# Gallus gallus YTHDF1 (YTH domain-containing protein) [Q5ZME7]

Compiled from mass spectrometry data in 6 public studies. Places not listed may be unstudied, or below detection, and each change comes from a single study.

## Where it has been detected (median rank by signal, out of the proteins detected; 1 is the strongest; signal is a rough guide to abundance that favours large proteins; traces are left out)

* midbrain	#690 of 5800 (1 study)
* chondrogenic micromass culture	#1400 of 5900 (1 study)
* DT40 cells	#1600 of 5100 (2 studies, 1400 to 1900)
* brain	#2900 of 6300 (1 study)
* bursa of Fabricius (Gallus gallus with Reticuloendotheliosis virus)	#3600 of 5600 (1 study)